== Arabidopsis thaliana TPS5 – Alpha,alpha-trehalose-phosphate synthase [UDP-forming] 5 ==

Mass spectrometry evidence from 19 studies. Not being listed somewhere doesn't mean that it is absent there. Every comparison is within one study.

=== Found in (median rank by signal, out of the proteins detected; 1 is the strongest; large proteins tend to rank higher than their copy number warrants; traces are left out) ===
- shoot	rank 970 of 3800 (2 studies, 710 to 1200)
- leaf epidermis	rank 1100 of 3700 (1 study)
- seed	rank 1600 of 7800 (1 study)
- leaf epidermis (Arabidopsis thaliana with Fusarium graminearum)	rank 1500 of 3600 (1 study)
- seedling	rank 2600 of 6000 (4 studies, 2000 to 4000)
- cell suspension culture	rank 2300 of 4800 (1 study)
- root	rank 2900 of 6200 (4 studies, 2000 to 5100)
- whole plant	rank 4100 of 6500 (3 studies, 2800 to 5000)

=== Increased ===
- seedlings of Arabidopsis thaliana Col-0; 150 mM NaCl for 2 days vs untreated, in Col-0: quantified only in Col-0 salt (n=3)
- 12-day-old Arabidopsis thaliana seedlings; snap33-1 mutant vs wild type: 1.8-fold (n=3)
- Arabidopsis thaliana Col-0 plants; nitrogen starvation vs control with nitrogen: 2.8-fold (n=4)
- Arabidopsis thaliana plants; nitrogen starvation vs control with nitrogen, in atg7 knockout: 2.1-fold (n=4)
- Arabidopsis thaliana plants; nitrogen starvation vs control with nitrogen, in atg8 nine-gene mutant: 2.1-fold (n=4)

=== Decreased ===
- seeds of Arabidopsis thaliana accession Cvi-0 vs seeds of Arabidopsis thaliana accession Col-0; Cvi-0 vs Col-0, imbibed seeds, polysomal fraction: 2.1-fold (n=3)
- 15-day-old Arabidopsis thaliana Col-0 seedlings grown on MS agar with 1% sucrose; cycloheximide (24 h) vs no cycloheximide (24 h), wild type: 2.2-fold (n=5)

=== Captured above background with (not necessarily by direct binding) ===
- streptavidin pull-downs from biotin-treated rhm1-1 mutant seedlings expressing TurboID-YFP-LTI6b vs streptavidin pull-downs from biotin-treated rhm1-1 mutant seedlings without TurboID construct; TurboID-YFP-LTI6b pull-down vs untagged rhm1-1 background: 4.8-fold (n=3)